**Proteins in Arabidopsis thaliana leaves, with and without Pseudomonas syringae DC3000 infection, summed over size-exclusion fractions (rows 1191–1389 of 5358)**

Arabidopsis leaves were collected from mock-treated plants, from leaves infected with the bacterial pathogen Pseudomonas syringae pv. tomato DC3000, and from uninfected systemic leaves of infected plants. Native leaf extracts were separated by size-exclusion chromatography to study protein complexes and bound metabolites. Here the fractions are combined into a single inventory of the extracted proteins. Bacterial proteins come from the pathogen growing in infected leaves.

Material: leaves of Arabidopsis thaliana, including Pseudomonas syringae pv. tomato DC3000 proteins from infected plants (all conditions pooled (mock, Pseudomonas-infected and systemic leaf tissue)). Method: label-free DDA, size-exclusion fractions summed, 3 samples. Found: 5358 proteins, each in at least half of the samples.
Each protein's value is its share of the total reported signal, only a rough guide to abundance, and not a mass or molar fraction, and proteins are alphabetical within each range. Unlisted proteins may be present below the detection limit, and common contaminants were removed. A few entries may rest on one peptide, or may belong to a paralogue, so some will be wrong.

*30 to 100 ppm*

| gene | name | matched species |
| --- | --- | --- |
| 2-OXOGLUTARATE | 2-oxoglutarate (2OG) and Fe(II)-dependent oxygenase superfamily protein | Arabidopsis thaliana |
| 4CLL7 | 4-coumarate--CoA ligase-like 7 | Arabidopsis thaliana |
| aceF | Acetyltransferase component of pyruvate dehydrogenase complex | Pseudomonas syringae |
| ADF4 | Actin-depolymerizing factor 4 | Arabidopsis thaliana |
| AGAL3 | Alpha-galactosidase 3 | Arabidopsis thaliana |
| AGLU1 | Maltase | Arabidopsis thaliana |
| AIR9 | 187-kDa microtubule-associated protein AIR9 | Arabidopsis thaliana |
| ALPHAC-AD | AP-2 complex subunit alpha-2 | Arabidopsis thaliana |
| APG3 | Peptide chain release factor APG3, chloroplastic | Arabidopsis thaliana |
| ASA1 | Anthranilate synthase alpha subunit 1, chloroplastic | Arabidopsis thaliana |
| ASA2 | Anthranilate synthase alpha subunit 2, chloroplastic | Arabidopsis thaliana |
| At1g09490 | NAD(P)-binding Rossmann-fold superfamily protein | Arabidopsis thaliana |
| At1g17220 | Translation initiation factor IF-2, chloroplastic | Arabidopsis thaliana |
| At1g19130 | RmlC-like jelly roll fold protein | Arabidopsis thaliana |
| At1g21770 | Acyl-CoA N-acyltransferases (NAT) superfamily protein | Arabidopsis thaliana |
| At1g28350 | Tyrosine--tRNA ligase 2, cytoplasmic | Arabidopsis thaliana |
| At1g30630 | Coatomer subunit epsilon-1 | Arabidopsis thaliana |
| At1g33600 | Leucine-rich repeat (LRR) family protein | Arabidopsis thaliana |
| At1g59960 | NAD(P)-linked oxidoreductase superfamily protein | Arabidopsis thaliana |
| At1g60420 | Probable nucleoredoxin 1 | Arabidopsis thaliana |
| At1g62780 | Dimethylallyl, adenosine tRNA methylthiotransferase | Arabidopsis thaliana |
| At1g66130 | NAD(P)-binding Rossmann-fold superfamily protein | Arabidopsis thaliana |
| At1g70570 | Anthranilate phosphoribosyltransferase | Arabidopsis thaliana |
| At1g72550 | Phenylalanine--tRNA ligase beta subunit, cytoplasmic | Arabidopsis thaliana |
| At1g77060 | Carboxyvinyl-carboxyphosphonate phosphorylmutase, chloroplastic | Arabidopsis thaliana |
| At2g04690 | Pyridoxamine 5'-phosphate oxidase family protein | Arabidopsis thaliana |
| At2g21580 | 40S ribosomal protein S25 | Arabidopsis thaliana |
| At2g25970 | F17H15.1/F17H15.1 | Arabidopsis thaliana |
| At2g30695 | peptidylprolyl isomerase | Arabidopsis thaliana |
| At2g36580 | Pyruvate kinase | Arabidopsis thaliana |
| At2g37130 | Peroxidase | Arabidopsis thaliana |
| At2g40290 | Eukaryotic translation initiation factor 2 subunit alpha homolog | Arabidopsis thaliana |
| At3g02770 | Putative 4-hydroxy-4-methyl-2-oxoglutarate aldolase 1 | Arabidopsis thaliana |
| At3g03980 | NADPH-dependent aldehyde reductase-like protein, chloroplastic | Arabidopsis thaliana |
| At3g04780 | PITH domain-containing protein At3g04780 | Arabidopsis thaliana |
| At3g08943 | ARM repeat superfamily protein | Arabidopsis thaliana |
| At3g17770 | At3g17770 | Arabidopsis thaliana |
| At3g20790 | NAD(P)-binding Rossmann-fold superfamily protein | Arabidopsis thaliana |
| At3g46100 | Histidine--tRNA ligase, chloroplastic/mitochondrial | Arabidopsis thaliana |
| At3g62110 | AT3g62110 | Arabidopsis thaliana |
| At4g20750 | AT4g20760/F21C20_110 | Arabidopsis thaliana |
| At4g29590 | S-adenosyl-L-methionine-dependent methyltransferases superfamily protein | Arabidopsis thaliana |
| At5g11330 | At5g11330 | Arabidopsis thaliana |
| At5g22580 | Stress-response A/B barrel domain-containing protein At5g22580 | Arabidopsis thaliana |
| At5g22620 | Probable 2-carboxy-D-arabinitol-1-phosphatase | Arabidopsis thaliana |
| At5g24460 | RING-H2 zinc finger protein | Arabidopsis thaliana |
| At5g38830 | Cysteine--tRNA ligase 2, cytoplasmic | Arabidopsis thaliana |
| At5g48480 | Uncharacterized protein At5g48480 | Arabidopsis thaliana |
| At5g61510 | Probable quinone oxidoreductase | Arabidopsis thaliana |
| At5g66550 | Maf-like protein | Arabidopsis thaliana |
| AXS1 | UDP-D-apiose/UDP-D-xylose synthase 1 | Arabidopsis thaliana |
| BCHC2 | BEACH domain-containing protein C2 | Arabidopsis thaliana |
| BG3 | Probable glucan endo-1,3-beta-glucosidase BG3 | Arabidopsis thaliana |
| BGAL10 | Beta-galactosidase 10 | Arabidopsis thaliana |
| BGAL9 | Beta-galactosidase 9 | Arabidopsis thaliana |
| BPA1 | Binding partner of ACD11 1 | Arabidopsis thaliana |
| CAD7 | Cinnamyl alcohol dehydrogenase 7 | Arabidopsis thaliana |
| CAS | Exportin-2 | Arabidopsis thaliana |
| CCD4 | Probable carotenoid cleavage dioxygenase 4, chloroplastic | Arabidopsis thaliana |
| CCS | Copper chaperone for superoxide dismutase, chloroplastic/cytosolic | Arabidopsis thaliana |
| CDI | Protein CDI | Arabidopsis thaliana |
| COG1 | Conserved oligomeric Golgi complex subunit 1 | Arabidopsis thaliana |
| COG2 | Conserved oligomeric Golgi complex subunit 2 | Arabidopsis thaliana |
| COG4 | Conserved oligomeric Golgi complex subunit 4 | Arabidopsis thaliana |
| COG5 | Conserved oligomeric Golgi complex subunit 5 | Arabidopsis thaliana |
| CPK11 | Calcium-dependent protein kinase 11 | Arabidopsis thaliana |
| CPK5 | Calcium-dependent protein kinase 5 | Arabidopsis thaliana |
| CRK9 | Putative cysteine-rich receptor-like protein kinase 9 | Arabidopsis thaliana |
| CSY3 | Citrate synthase 3, peroxisomal | Arabidopsis thaliana |
| CYCLASE1 | Cyclase-like protein 1 | Arabidopsis thaliana |
| CYP19-3 | Peptidyl-prolyl cis-trans isomerase CYP19-3 | Arabidopsis thaliana |
| CYP74A | Allene oxide synthase, chloroplastic | Arabidopsis thaliana |
| CYS4 | Cysteine proteinase inhibitor 4 | Arabidopsis thaliana |
| CYSD2 | Bifunctional L-3-cyanoalanine synthase/cysteine synthase D2 | Arabidopsis thaliana |
| CYT1 | Mannose-1-phosphate guanylyltransferase 1 | Arabidopsis thaliana |
| DAAT | D-amino-acid transaminase, chloroplastic | Arabidopsis thaliana |
| DAP1 | AT5g60160/f15l12_20 | Arabidopsis thaliana |
| DAYSLEEPER | BED zinc finger and hAT dimerization domain-containing protein DAYSLEEPER | Arabidopsis thaliana |
| DDI1 | Ubiquitin family protein | Arabidopsis thaliana |
| DEG8 | Trypsin family protein with PDZ domain-containing protein | Arabidopsis thaliana |
| DHAR2 | Glutathione S-transferase DHAR2 | Arabidopsis thaliana |
| DIN10 | galactinol--sucrose galactosyltransferase | Arabidopsis thaliana |
| DPE1 | 4-alpha-glucanotransferase DPE1, chloroplastic/amyloplastic | Arabidopsis thaliana |
| DRT102 | DNA damage-repair/toleration protein DRT102 | Arabidopsis thaliana |
| ECR1 | NEDD8-activating enzyme E1 catalytic subunit | Arabidopsis thaliana |
| EIF2 | protein-synthesizing GTPase | Arabidopsis thaliana |
| EMB2768 | Tyrosine--tRNA ligase, chloroplastic/mitochondrial | Arabidopsis thaliana |
| F7A7.17 | Light-inducible protein ATLS1 | Arabidopsis thaliana |
| FAH | Fumarylacetoacetase | Arabidopsis thaliana |
| FIP1 | GEM-like protein 1 | Arabidopsis thaliana |
| FKBP16-4 | Peptidyl-prolyl cis-trans isomerase FKBP16-4, chloroplastic | Arabidopsis thaliana |
| FLA1 | Fasciclin-like arabinogalactan protein 1 | Arabidopsis thaliana |
| FOLD4 | Bifunctional protein FolD 4, chloroplastic | Arabidopsis thaliana |
| FTSZ1 | Cell division protein FtsZ homolog 1, chloroplastic | Arabidopsis thaliana |
| GER2 | Putative GDP-L-fucose synthase 2 | Arabidopsis thaliana |
| GGR | Heterodimeric geranylgeranyl pyrophosphate synthase small subunit, chloroplastic | Arabidopsis thaliana |
| glnA-1 | Glutamine synthetase | Pseudomonas syringae |
| GPP2 | (DL)-glycerol-3-phosphatase 2 | Arabidopsis thaliana |
| GRV2 | DnaJ homolog subfamily C GRV2 | Arabidopsis thaliana |
| GSTU18 | Glutathione S-transferase U18 | Arabidopsis thaliana |
| GSTZ1 | Glutathione S-transferase Z1 | Arabidopsis thaliana |
| HCF101 | Fe-S cluster assembly factor HCF101, chloroplastic | Arabidopsis thaliana |
| HEXO3 | Beta-hexosaminidase 3 | Arabidopsis thaliana |
| HINT1 | Adenylylsulfatase HINT1 | Arabidopsis thaliana |
| HSP70-17 | Heat shock 70 kDa protein 17 | Arabidopsis thaliana |
| IAR4 | Pyruvate dehydrogenase E1 component subunit alpha-2, mitochondrial | Arabidopsis thaliana |
| IF3-2 | Translation initiation factor IF3-2, chloroplastic | Arabidopsis thaliana |
| IMDH2 | 3-isopropylmalate dehydrogenase 2, chloroplastic | Arabidopsis thaliana |
| IPMS1 | 2-isopropylmalate synthase 1, chloroplastic | Arabidopsis thaliana |
| IPP2 | Isopentenyl-diphosphate Delta-isomerase II, chloroplastic | Arabidopsis thaliana |
| ISA3 | Isoamylase 3, chloroplastic | Arabidopsis thaliana |
| ISPE | 4-diphosphocytidyl-2-C-methyl-D-erythritol kinase, chloroplastic | Arabidopsis thaliana |
| ISPF | 2-C-methyl-D-erythritol 2,4-cyclodiphosphate synthase, chloroplastic | Arabidopsis thaliana |
| ISPH | 4-hydroxy-3-methylbut-2-enyl diphosphate reductase, chloroplastic | Arabidopsis thaliana |
| JOX3 | Jasmonate-induced oxygenase 3 | Arabidopsis thaliana |
| KAS2 | 3-oxoacyl-[acyl-carrier-protein] synthase II, chloroplastic | Arabidopsis thaliana |
| katE | Catalase | Pseudomonas syringae |
| LPR2 | Multicopper oxidase LPR2 | Arabidopsis thaliana |
| MBG8.2 | At5g54760 | Arabidopsis thaliana |
| MEC18.18 | Aha1 domain-containing protein | Arabidopsis thaliana |
| MES3 | Methylesterase 3 | Arabidopsis thaliana |
| MLP28 | MLP-like protein 28 | Arabidopsis thaliana |
| MRSA2 | Peptide methionine sulfoxide reductase A2 | Arabidopsis thaliana |
| MSJ1.9 | 2-nitropropane dioxygenase-like protein | Arabidopsis thaliana |
| MSRA3 | Peptide methionine sulfoxide reductase A3 | Arabidopsis thaliana |
| MVD1 | Diphosphomevalonate decarboxylase MVD1, peroxisomal | Arabidopsis thaliana |
| NAI2 | TSA1-like protein | Arabidopsis thaliana |
| NAPRT2 | Nicotinate phosphoribosyltransferase 2 | Arabidopsis thaliana |
| ndhH | NAD(P)H-quinone oxidoreductase subunit H, chloroplastic | Arabidopsis thaliana |
| NILR2 | non-specific serine/threonine protein kinase | Arabidopsis thaliana |
| NSF | Vesicle-fusing ATPase | Arabidopsis thaliana |
| NUA | Nuclear-pore anchor | Arabidopsis thaliana |
| OVA7 | Serine--tRNA ligase, chloroplastic/mitochondrial | Arabidopsis thaliana |
| P2 | NADP-dependent alkenal double bond reductase P2 | Arabidopsis thaliana |
| PAB4 | Polyadenylate-binding protein 4 | Arabidopsis thaliana |
| PAE2 | Proteasome subunit alpha type-5-B | Arabidopsis thaliana |
| PAL3 | Phenylalanine ammonia-lyase 3 | Arabidopsis thaliana |
| PBL19 | Probable serine/threonine-protein kinase PBL19 | Arabidopsis thaliana |
| PER22 | Peroxidase 22 | Arabidopsis thaliana |
| PHOS32 | Universal stress protein PHOS32 | Arabidopsis thaliana |
| PIN1 | Peptidyl-prolyl cis-trans isomerase Pin1 | Arabidopsis thaliana |
| PME44 | Probable pectinesterase/pectinesterase inhibitor 44 | Arabidopsis thaliana |
| PP2A4 | Serine/threonine-protein phosphatase PP2A-4 catalytic subunit | Arabidopsis thaliana |
| PP2AA1 | Serine/threonine-protein phosphatase 2A 65 kDa regulatory subunit A alpha isoform | Arabidopsis thaliana |
| PRMT13 | Probable histone-arginine methyltransferase 1.3 | Arabidopsis thaliana |
| PRP39-1 | Pre-mRNA-processing factor 39-1 | Arabidopsis thaliana |
| PSP | Phosphoserine phosphatase, chloroplastic | Arabidopsis thaliana |
| PSPTO_1150 | DUF1329 domain-containing protein | Pseudomonas syringae |
| PSPTO_3602 | Rhs family protein | Pseudomonas syringae |
| PSPTO_4171 | Amino acid ABC transporter, periplasmic amino acid-binding protein | Pseudomonas syringae |
| pstS | Phosphate-binding protein PstS | Pseudomonas syringae |
| PTB3 | Polypyrimidine tract-binding protein 3 | Arabidopsis thaliana |
| PUR2 | Phosphoribosylamine--glycine ligase, chloroplastic | Arabidopsis thaliana |
| PUR7 | Phosphoribosylaminoimidazole-succinocarboxamide synthase, chloroplastic | Arabidopsis thaliana |
| PYR1 | Abscisic acid receptor PYR1 | Arabidopsis thaliana |
| RAD23C | Ubiquitin receptor RAD23 | Arabidopsis thaliana |
| RH35 | DEAD-box ATP-dependent RNA helicase 35 | Arabidopsis thaliana |
| RPL23A | Large ribosomal subunit protein uL14x/uL14z/uL14y | Arabidopsis thaliana |
| RPL36C | Large ribosomal subunit protein eL36x | Arabidopsis thaliana |
| RPL4D | Large ribosomal subunit protein uL4y | Arabidopsis thaliana |
| rplA | Large ribosomal subunit protein uL1 | Pseudomonas syringae |
| rplE | Large ribosomal subunit protein uL5 | Pseudomonas syringae |
| rplF | Large ribosomal subunit protein uL6 | Pseudomonas syringae |
| rplM | Large ribosomal subunit protein uL13 | Pseudomonas syringae |
| rplY | Large ribosomal subunit protein bL25 | Pseudomonas syringae |
| RPS10C | Small ribosomal subunit protein eS10x | Arabidopsis thaliana |
| RPS11C | Small ribosomal subunit protein uS17x | Arabidopsis thaliana |
| RPS3A | Small ribosomal subunit protein uS3z | Arabidopsis thaliana |
| rpsI | Small ribosomal subunit protein uS9 | Pseudomonas syringae |
| rpsK | Small ribosomal subunit protein uS11 | Pseudomonas syringae |
| SAM2 | S-adenosylmethionine synthase 2 | Arabidopsis thaliana |
| SDR1 | (+)-neomenthol dehydrogenase | Arabidopsis thaliana |
| SEC23F | Protein transport protein SEC23 F | Arabidopsis thaliana |
| SEC24A | Protein transport protein SEC24 A | Arabidopsis thaliana |
| SOT11 | Cytosolic sulfotransferase 11 | Arabidopsis thaliana |
| SPDSYN2 | Spermidine synthase 2 | Arabidopsis thaliana |
| SPP | Stromal processing peptidase, chloroplastic | Arabidopsis thaliana |
| SRK2B | Serine/threonine-protein kinase SRK2B | Arabidopsis thaliana |
| SYCO | Cysteine--tRNA ligase, chloroplastic/mitochondrial | Arabidopsis thaliana |
| T8B10_110 | At3g60450 | Arabidopsis thaliana |
| TAT | Tyrosine aminotransferase | Arabidopsis thaliana |
| TL203 | Pentapeptide repeat-containing protein | Arabidopsis thaliana |
| TOL1 | TOM1-like protein 1 | Arabidopsis thaliana |
| TRX5 | Thioredoxin H5 | Arabidopsis thaliana |
| tsf | Elongation factor Ts | Pseudomonas syringae |
| TUBB7 | Tubulin beta-7 chain | Arabidopsis thaliana |
| UBC35 | Ubiquitin-conjugating enzyme E2 35 | Arabidopsis thaliana |
| UBP6 | Ubiquitin carboxyl-terminal hydrolase 6 | Arabidopsis thaliana |
| UEV1C | Ubiquitin-conjugating enzyme E2 variant 1C | Arabidopsis thaliana |
| VHA-B2 | V-type proton ATPase subunit B2 | Arabidopsis thaliana |
| VI1 | Glycosyl hydrolases family 32 protein | Arabidopsis thaliana |
| VPS9A | Vacuolar protein sorting-associated protein 9A | Arabidopsis thaliana |
| VSP1 | Vegetative storage protein 1 | Arabidopsis thaliana |
| VTC4 | Inositol-phosphate phosphatase | Arabidopsis thaliana |
| WHY3 | Single-stranded DNA-binding protein WHY3, chloroplastic | Arabidopsis thaliana |
| WLIM1 | LIM domain-containing protein WLIM1 | Arabidopsis thaliana |
| XK1 | D-ribulose kinase | Arabidopsis thaliana |
| XPO1 | Protein EXPORTIN 1A | Arabidopsis thaliana |
| XTH4 | Xyloglucan endotransglucosylase/hydrolase protein 4 | Arabidopsis thaliana |